Phosphorylation sites in wild-type Arabidopsis thaliana rosettes at dusk versus dawn

Wild-type Col-0 rosettes were harvested at ZT0 (end of night, lights on) and at ZT12 (end of the light period). Phosphopeptides were enriched on Ti-IMAC beads and measured by label-free data-dependent mass spectrometry. Many metabolic enzymes and ribosomal proteins are regulated by phosphorylation across the day–night cycle.

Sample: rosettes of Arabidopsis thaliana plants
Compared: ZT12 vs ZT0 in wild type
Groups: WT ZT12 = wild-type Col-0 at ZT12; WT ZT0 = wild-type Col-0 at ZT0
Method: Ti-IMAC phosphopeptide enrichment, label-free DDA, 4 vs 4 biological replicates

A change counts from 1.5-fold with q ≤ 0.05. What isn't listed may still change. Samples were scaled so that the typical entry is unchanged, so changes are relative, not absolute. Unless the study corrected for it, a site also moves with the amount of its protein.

Of 1164 phosphorylation sites tested, 4 were higher and 7 lower in “WT ZT12” than in “WT ZT0”.

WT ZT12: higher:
Small ribosomal subunit protein eS6z (RPS6A S240) [O48549]: 110-fold; Phototropin-2 (PHOT2 S284) [P93025]: 6.6-fold; Protein CROWDED NUCLEI 1 (CRWN1 S870) [F4HRT5]: 6.2-fold; High mobility group B protein 4 (HMGB4 S130) [Q42344]: 4.5-fold.

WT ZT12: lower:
Ribulose bisphosphate carboxylase/oxygenase activase, chloroplastic (RCA T78) [P10896]: 11-fold; Large ribosomal subunit protein uL4c (RPL4 S279) [O50061]: 5.8-fold; K(+) efflux antiporter 1, chloroplastic (KEA1 S120) [Q9ZTZ7]: 5.7-fold; Nitrate reductase [NADH] 1 (NIA1 S537) [P11832]: 4.4-fold; Starch synthase 2, chloroplastic/amyloplastic (SS2 S65) [Q9MAC8]: 4-fold; (thale cress) hypothetical protein (At4g27450 S219) [AT4G27450]: 3.6-fold; ADP-ribosylation factor GTPase-activating protein AGD7 (AGD7 S191) [O80925]: 3.1-fold.

Ribosomal protein S6 at S240 is far more phosphorylated at the end of the day, in line with light-promoted S6 phosphorylation. Rubisco activase T78 and nitrate reductase NIA1 S537 are less phosphorylated at dusk than at dawn, matching their known phosphorylation in darkness. Site intensities are not corrected for changes in the amount of each protein.